XP_020958330.1 mitochondrial import inner membrane translocase subunit Tim9, Sus scrofa

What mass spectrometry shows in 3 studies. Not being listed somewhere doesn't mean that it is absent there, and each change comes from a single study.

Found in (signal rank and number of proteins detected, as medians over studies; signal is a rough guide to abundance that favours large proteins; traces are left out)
  muscle satellite cells; no. 550 of 2700 (1 study)
  heart; no. 570 of 1300 (2 studies, 510 to 630)
  skeletal muscle (thigh); no. 1200 of 1700 (1 study)

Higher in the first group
  differentiated vs proliferating, DMD — satellite cells isolated from skeletal muscle of 3-day-old pigs and expanded in culture — 1.7x (n=4)